# LipL1 – Lipoate--protein ligase 1 in Plasmodium falciparum [Q8IEG9]

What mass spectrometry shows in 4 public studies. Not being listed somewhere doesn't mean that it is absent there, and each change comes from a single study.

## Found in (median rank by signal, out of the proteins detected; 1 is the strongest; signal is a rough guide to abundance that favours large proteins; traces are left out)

- cultured cells  #1200 of 3800 (2 studies)
- asexual blood stage (Plasmodium falciparum with Homo sapiens)  #1500 of 5900 (1 study)
- gametocytes  #1200 of 3300 (2 studies, 960 to 1400)